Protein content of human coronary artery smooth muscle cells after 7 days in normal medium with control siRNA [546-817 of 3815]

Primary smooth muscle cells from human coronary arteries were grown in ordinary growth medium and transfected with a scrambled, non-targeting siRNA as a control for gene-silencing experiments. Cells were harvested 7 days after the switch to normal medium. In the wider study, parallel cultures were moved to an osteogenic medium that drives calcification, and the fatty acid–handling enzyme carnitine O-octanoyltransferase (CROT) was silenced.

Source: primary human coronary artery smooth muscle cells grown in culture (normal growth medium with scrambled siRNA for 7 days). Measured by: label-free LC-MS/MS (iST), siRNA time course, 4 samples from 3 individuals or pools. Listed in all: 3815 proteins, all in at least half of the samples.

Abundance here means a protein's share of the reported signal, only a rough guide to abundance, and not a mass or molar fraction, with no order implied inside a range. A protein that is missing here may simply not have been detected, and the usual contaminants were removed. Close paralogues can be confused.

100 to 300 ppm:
  A0A140GPP7 (Prolyl endopeptidase FAP)
  A0A140VJG8 (Testicular tissue protein Li 42)
  A0A140VJS0 (Serine/threonine-protein phosphatase)
  A0A140VJS9 (Serine/threonine-protein phosphatase)
  A0A140VK27 (Leukotriene A(4) hydrolase)
  A8K2X4 (cDNA FLJ75401, highly similar to Homo sapiens endoglin (Osler-Rendu-Weber syndrome 1), mRNA)
  A8K6V0 (cDNA FLJ78676, highly similar to Homo sapiens SEC24 related gene family, member D (SEC24D), mRNA)
  A8K7E0 (Biglycan)
  A8K7T4 (cDNA FLJ75774, highly similar to Homo sapiens lectin, mannose-binding 2 (LMAN2), mRNA)
  A8KAH7 (cDNA FLJ75444, highly similar to Homo sapiens protein kinase, cAMP-dependent, regulatory, type II, alpha (PRKAR2A), mRNA)
  ACO2 (Aconitate hydratase, mitochondrial)
  ADD1 (Alpha-adducin)
  AKR1C1 (Aldo-keto reductase family 1 member C1)
  ALCAM (CD166 antigen)
  ALDH18A1 (Delta-1-pyrroline-5-carboxylate synthase)
  ALDH2 (Aldehyde dehydrogenase, mitochondrial)
  ANP32A (Acidic leucine-rich nuclear phosphoprotein 32 family member A)
  ANXA7 (Annexin A7)
  APEX1 (DNA-(apurinic or apyrimidinic site) lyase)
  APRT (Adenine phosphoribosyltransferase)
  ARPC4-TTLL3 (Actin-related protein 2/3 complex subunit 4)
  ASAH1 (N-acylsphingosine amidohydrolase (Acid ceramidase) 1, isoform CRA_c)
  ASNS (Asparagine synthetase [glutamine-hydrolyzing])
  ASPH (Aspartyl/asparaginyl beta-hydroxylase)
  ATP1B3 (Sodium/potassium-transporting ATPase subunit beta-3)
  ATP5PD (ATP synthase peripheral stalk subunit d, mitochondrial)
  ATP6V1H (V-type proton ATPase subunit H)
  B2R4C0 (60S ribosomal protein L18a)
  B2R4D8 (60S ribosomal protein L27)
  B2R6S9 (cDNA, FLJ93097, highly similar to Homo sapiens low density lipoprotein receptor-related protein associated protein 1 (LRPAP1), mRNA)
  B2R761 (cDNA, FLJ93299, highly similar to Homo sapiens sterol carrier protein 2 (SCP2), mRNA)
  B2R8R5 (cDNA, FLJ94025, highly similar to Homo sapiens tripartite motif-containing 28 (TRIM28), mRNA)
  B2RAW0 (cDNA, FLJ95154, highly similar to Homo sapiens disabled homolog 2, mitogen-responsive phosphoprotein (Drosophila) (DAB2), mRNA)
  B2RDE8 (cDNA, FLJ96580, highly similar to Homo sapiens hepatoma-derived growth factor (high-mobility group protein 1-like) (HDGF), mRNA)
  B3KME2 (cDNA FLJ10772 fis, clone NT2RP4000243, highly similar to Cartilage-associated protein)
  B3KN59 (cDNA FLJ13673 fis, clone PLACE1011858, highly similar to BAG family molecular chaperone regulator 2)
  B3KY04 (cDNA FLJ46506 fis, clone THYMU3030752, highly similar to BTB/POZ domain-containing protein KCTD12)
  B4DEA8 (cDNA FLJ56425, highly similar to Very-long-chain specific acyl-CoAdehydrogenase, mitochondrial)
  B4E0X1 (Beta-2-microglobulin)
  B4E284 (cDNA FLJ51188, highly similar to N-acetylglucosamine-6-sulfatase (EC3.1.6.14))
  B7Z3K9 (Fructose-bisphosphate aldolase)
  B7Z6Q5 (Beta-galactosidase)
  B7Z6S9 (Glucosylceramidase)
  B7ZB83 (cDNA, FLJ79447, highly similar to Nucleosome assembly protein 1-like 4)
  BCAT1 (Branched-chain-amino-acid aminotransferase)
  BLVRB (Flavin reductase (NADPH))
  C1orf198 (Chromosome 1 open reading frame 198, isoform CRA_a)
  CAPZA2 (Capping protein (Actin filament) muscle Z-line, alpha 2)
  CAST (Calpastatin)
  CD63 (CD63 antigen)
  CD99 (CD99 antigen)
  CDH2 (Cadherin-2)
  CLTB (Clathrin light chain)
  COLGALT1 (Procollagen galactosyltransferase 1)
  CORO1B (Coronin)
  COX2 (Cytochrome c oxidase subunit 2)
  COX4I1 (Cytochrome c oxidase subunit 4 isoform 1, mitochondrial)
  COX5A (Cytochrome c oxidase subunit 5A, mitochondrial)
  CPSF7 (Cleavage and polyadenylation specificity factor subunit 7)
  CSE1L (Exportin-2)
  CSRP2 (Cysteine and glycine-rich protein 2)
  CTNNB1 (Catenin beta-1)
  CTNND1 (Catenin delta-1)
  CTSA (Carboxypeptidase)
  CTSC (Dipeptidyl peptidase 1)
  CYB5R1 (NADH-cytochrome b5 reductase 1)
  DBN1 (Drebrin A)
  DDX5 (Probable ATP-dependent RNA helicase DDX5)
  DHX9 (ATP-dependent RNA helicase A)
  DLST (Dihydrolipoyllysine-residue succinyltransferase component of 2-oxoglutarate dehydrogenase complex, mitochondrial)
  DNCL1 (Dynein light chain)
  DPP3 (Dipeptidyl peptidase 3)
  E9KL30 (Proteasome subunit beta)
  ECE1 (Endothelin-converting enzyme 1)
  ECH1 (Delta(3,5)-Delta(2,4)-dienoyl-CoA isomerase, mitochondrial)
  EIF2S2 (Eukaryotic translation initiation factor 2, subunit 2 beta, 38kDa)
  EIF3C (Eukaryotic translation initiation factor 3 subunit C)
  EIF3E (Eukaryotic translation initiation factor 3 subunit E)
  EIF3F (Eukaryotic translation initiation factor 3 subunit F)
  EIF3L (Eukaryotic translation initiation factor 3 subunit L)
  EIF3S2 (Eukaryotic translation initiation factor 3 subunit I)
  EIF3S9 (Eukaryotic translation initiation factor 3 subunit B)
  EIF4H (Eukaryotic translation initiation factor 4H)
  EIF5 (Eukaryotic translation initiation factor 5, isoform CRA_b)
  EIF5B (Eukaryotic translation initiation factor 5B)
  ELAVL1 (ELAV-like protein 1)
  ENAH (Protein enabled homolog)
  ENO2 (ENO2 protein)
  ERGIC1 (Endoplasmic reticulum-Golgi intermediate compartment protein 1)
  ESD (S-formylglutathione hydrolase)
  ESYT2 (Extended synaptotagmin-2)
  ETFB (Electron transfer flavoprotein subunit beta)
  EZR (Ezrin)
  F8W031 (DUF3456 domain-containing protein)
  FABP5 (Fatty acid-binding protein 5)
  FARSB (Phenylalanine--tRNA ligase beta subunit)
  FBLIM1 (Filamin-binding LIM protein 1)
  FDPS (Farnesyl pyrophosphate synthase)
  FKBP2 (Peptidylprolyl isomerase)
  FKBP3 (Peptidyl-prolyl cis-trans isomerase FKBP3)
  FTL (Ferritin light chain)
  GAA (Glucosidase, alpha acid (Pompe disease, glycogen storage disease type II), isoform CRA_a)
  GALNT2 (Polypeptide N-acetylgalactosaminyltransferase 2)
  GLG1 (Golgi apparatus protein 1)
  GLO1 (Lactoylglutathione lyase)
  GLUD1 (Epididymis tissue sperm binding protein Li 18mP)
  GNB2 (Guanine nucleotide-binding protein G(I)/G(S)/G(T) subunit beta-2)
  GNG12 (Guanine nucleotide-binding protein G(I)/G(S)/G(O) subunit gamma-12)
  GOLGB1 (Golgin subfamily B member 1)
  GOT1 (Aspartate aminotransferase, cytoplasmic)
  GPX8 (Probable glutathione peroxidase 8)
  GRHPR (Glyoxylate reductase/hydroxypyruvate reductase)
  GSTM3 (Glutathione S-transferase Mu 3)
  H1-5 (Histone H1.5)
  hCG_2005638 (RNA helicase)
  HEBP1 (Heme binding protein 1, isoform CRA_a)
  HEL-211 (Epididymis luminal protein 211)
  HEL-S-310 (Epididymis secretory protein Li 310)
  HEL-S-71 (Epididymis secretory protein Li 71)
  HINT1 (Adenosine 5'-monophosphoramidase HINT1)
  HM13 (Signal peptide peptidase)
  HNRNPC (Heterogeneous nuclear ribonucleoproteins C1/C2)
  HNRNPH1 (Heterogeneous nuclear ribonucleoprotein H)
  HNRNPH2 (Heterogeneous nuclear ribonucleoprotein H2)
  HNRNPH3 (Heterogeneous nuclear ribonucleoprotein H3)
  HNRNPR (Heterogeneous nuclear ribonucleoprotein R)
  HNRNPUL2 (Heterogeneous nuclear ribonucleoprotein U-like protein 2)
  HSD17B10 (Hydroxysteroid dehydrogenase 10 isoform 1)
  HSPE1-MOB4 (HSPE1-MOB4 readthrough)
  HSPH1 (Heat shock 105kDa/110kDa protein 1, isoform CRA_c)
  IDH2 (Isocitrate dehydrogenase [NADP], mitochondrial)
  IFITM3 (Interferon-induced transmembrane protein 3)
  IKBIP (Inhibitor of nuclear factor kappa-B kinase-interacting protein)
  ILF2 (Interleukin enhancer-binding factor 2)
  IMPDH2 (Inosine-5'-monophosphate dehydrogenase 2)
  ITGA1 (Integrin alpha-1)
  ITGA2 (Integrin alpha-2)
  ITGB5 (Integrin beta-5)
  KARS1 (Lysine--tRNA ligase)
  L7N2F9 (V-SNARE coiled-coil homology domain-containing protein)
  LAMP2 (Lysosome-associated membrane glycoprotein 2)
  LMNB1 (Lamin-B1)
  LMNB2 (Lamin-B2)
  LPP (Lipoma-preferred partner)
  LRRFIP1 (Leucine-rich repeat flightless-interacting protein 1)
  MOGS (Mannosyl-oligosaccharide glucosidase)
  MRE11 (Double-strand break repair protein MRE11)
  MTDH (Metadherin, isoform CRA_a)
  MXRA7 (Matrix-remodeling-associated protein 7)
  MYDGF (Myeloid-derived growth factor)
  MYLK (Myosin light chain kinase, smooth muscle)
  MYO1D (Unconventional myosin-Id)
  NACA (Nascent polypeptide-associated complex subunit alpha, muscle-specific form)
  NAGK (N-acetyl-D-glucosamine kinase)
  NANS (N-acetylneuraminate-9-phosphate synthase)
  NARS1 (Asparagine--tRNA ligase, cytoplasmic)
  NDUFS3 (NADH dehydrogenase [ubiquinone] iron-sulfur protein 3, mitochondrial)
  NES (Nestin, isoform CRA_c)
  NEXN (Nexilin)
  NME1 (Nucleoside diphosphate kinase A)
  NOMO1 (Nodal modulator 1)
  NONO (Non-POU domain containing octamer-binding isoform 1)
  NSF (Vesicle-fusing ATPase)
  NUDC (Nuclear migration protein nudC)
  NUTF2 (Nuclear transport factor 2, isoform CRA_a)
  OGDH (2-oxoglutarate dehydrogenase complex component E1)
  okuribin (Nuclear envelope protein okuribin)
  OPTN (Optineurin)
  OTUB1 (Ubiquitin thioesterase)
  PA2G4 (Proliferation-associated 2G4, 38kDa, isoform CRA_a)
  PAPSS2 (3'-phosphoadenosine 5'-phosphosulfate synthase 2, isoform CRA_b)
  PCMT1 (Protein-L-isoaspartate O-methyltransferase)
  PDGFRB (Platelet-derived growth factor receptor beta)
  PDLIM3 (PDZ and LIM domain protein 3)
  PEDS1-UBE2V1 (HCG2044781)
  PGRMC1 (PGRMC1 protein)
  PGRMC2 (Membrane-associated progesterone receptor component 2)
  PHB2 (Prohibitin-2)
  PICALM (Phosphatidylinositol binding clathrin assembly protein, isoform CRA_i)
  PLOD3 (Multifunctional procollagen lysine hydroxylase and glycosyltransferase LH3)
  PML (Protein PML)
  PON2 (Paraoxonase 2, isoform CRA_a)
  PSMA6 (Proteasome subunit alpha type)
  PSMB2 (Proteasome subunit beta type-2)
  PSMB5 (Proteasome subunit beta type-5)
  PSMC4 (Proteasome (Prosome, macropain) 26S subunit, ATPase, 4, isoform CRA_b)
  PSMD12 (26S proteasome non-ATPase regulatory subunit 12)
  PSMD3 (26S proteasome non-ATPase regulatory subunit 3)
  PSMD4 (26S proteasome non-ATPase regulatory subunit 4)
  PSMD5 (26S proteasome non-ATPase regulatory subunit 5)
  PSME2 (Proteasome activator complex subunit 2)
  PTGES3 (Prostaglandin E synthase 3 (Cytosolic), isoform CRA_c)
  PTMA (Prothymosin alpha)
  Q5D1D5 (Guanylate binding protein 1)
  Q8N7G1 (Purine nucleoside phosphorylase)
  Q99785 (Tumor protein p53-inducible protein 11)
  RAB1B (Ras-related protein Rab-1B)
  RAB2 (RAB2, member RAS oncogene family, isoform CRA_a)
  RAB5C (RAB5C, member RAS oncogene family, isoform CRA_a)
  RAC1 (Ras-related C3 botulinum toxin substrate 1 (Rho family, small GTP binding protein Rac1))
  RANBP1 (RAN binding protein 1, isoform CRA_g)
  RBBP4 (Histone-binding protein RBBP4)
  RBMX (RNA-binding motif protein, X chromosome)
  RCN2 (Reticulocalbin-2)
  RDX (Radixin)
  REXO2 (Oligoribonuclease, mitochondrial)
  RNPEP (Aminopeptidase B)
  RPL10 (Large ribosomal subunit protein uL16)
  RPL13A (60S ribosomal protein L13a)
  RPL18 (60S ribosomal protein L18)
  RPL27A (Large ribosomal subunit protein uL15)
  RPL28 (60S ribosomal protein L28)
  RPL34 (Ribosomal protein L34, isoform CRA_a)
  RPL36 (Large ribosomal subunit protein eL36)
  RPL38 (Large ribosomal subunit protein eL38)
  RPL9 (Large ribosomal subunit protein uL6)
  RPLP1 (RPLP1 protein)
  RPS12 (Small ribosomal subunit protein eS12)
  RPS15 (40S ribosomal protein S15)
  RPS21 (Small ribosomal subunit protein eS21)
  RPS24 (40S ribosomal protein S24)
  RPS27L (40S ribosomal protein S27)
  RPS6 (40S ribosomal protein S6)
  RRAS (Ras-related protein R-Ras)
  RUVBL1 (RuvB-like helicase)
  RUVBL2 (RuvB-like 2)
  S100A16 (Protein S100-A16)
  S100A4 (Protein S100-A4)
  SAR1A (Small COPII coat GTPase SAR1A)
  SCRN1 (Secernin 1)
  SEC13 (Protein SEC13 homolog)
  SEC61A1 (cDNA FLJ59739, highly similar to Protein transport protein Sec61 subunit alpha isoform 1)
  SENP3 (Sentrin-specific protease 3)
  SFPQ (Splicing factor, proline- and glutamine-rich)
  SHMT2 (Serine hydroxymethyltransferase, mitochondrial)
  SKIC3 (Superkiller complex protein 3)
  SLC1A5 (Neutral amino acid transporter B(0))
  SLC25A3 (Solute carrier family 25 (Mitochondrial carrier phosphate carrier), member 3, isoform CRA_a)
  SNX12 (Sorting nexin-12)
  SNX3 (Sorting nexin-3)
  SNX6 (Sorting nexin)
  SPAG9 (C-Jun-amino-terminal kinase-interacting protein 4)
  SRI (Sorcin)
  SRM (Spermidine synthase)
  SRPRB (Signal recognition particle receptor subunit beta)
  SRSF1 (Serine/arginine-rich-splicing factor 1)
  SRSF7 (Serine/arginine-rich splicing factor 7)
  STRAP (Serine-threonine kinase receptor-associated protein)
  STT3A (Dolichyl-diphosphooligosaccharide--protein glycosyltransferase subunit STT3A)
  STX12 (Syntaxin-12)
  STX8 (Syntaxin-8)
  SUMO3 (Small ubiquitin-related modifier 3)
  SYNE1 (Nesprin-1)
  SYNPO2 (Synaptopodin 2)
  TBCA (Tubulin-specific chaperone A)
  TFG/ALK (Tyrosine-protein kinase receptor)
  TGFB1I1 (Transforming growth factor beta-1-induced transcript 1 protein)
  TMED2 (Transmembrane emp24 domain-containing protein 2)
  TNKS1BP1 (182 kDa tankyrase-1-binding protein)
  TNPO1 (Transportin-1)
  TOM1 (Target of Myb1 membrane trafficking protein)
  TRIOBP (TRIO and F-actin-binding protein)
  TUBB3 (Tubulin beta-3 chain)
  TUFM (Elongation factor Tu, mitochondrial)
  UFM1 (Ubiquitin-fold modifier 1)
  UQCRC1 (Cytochrome b-c1 complex subunit 1, mitochondrial)
  USP14 (Ubiquitin carboxyl-terminal hydrolase 14)
  USP9X (Ubiquitin carboxyl-terminal hydrolase 9X)
  VAPA (Vesicle-associated membrane protein-associated protein A)
  VBP1 (Prefoldin subunit 3)
  VPS35 (Vacuolar protein sorting-associated protein 35)
  XPNPEP1 (Xaa-Pro aminopeptidase 1)